## Rim2 (Mitochondrial carrier protein Rim2) in Drosophila melanogaster

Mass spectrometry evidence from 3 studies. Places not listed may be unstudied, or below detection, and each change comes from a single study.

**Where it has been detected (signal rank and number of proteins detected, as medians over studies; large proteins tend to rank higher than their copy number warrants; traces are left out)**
- prepupa — #4200 of 6900 (1 study)

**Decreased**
- dissected guts of adult male Drosophila melanogaster | P. entomophila infection (16 h) vs uninfected | 1.8× (n=5)
- dissected guts of adult female Drosophila melanogaster | P. entomophila infection (16 h) vs uninfected | 1.7× (n=5)
- indirect flight muscles of adult Drosophila melanogaster | salm knockdown vs wild type | 3.7× (n=2)

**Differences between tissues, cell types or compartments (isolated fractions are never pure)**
- Drosophila melanogaster | jump muscle vs flight muscle | 6× lower (n=2)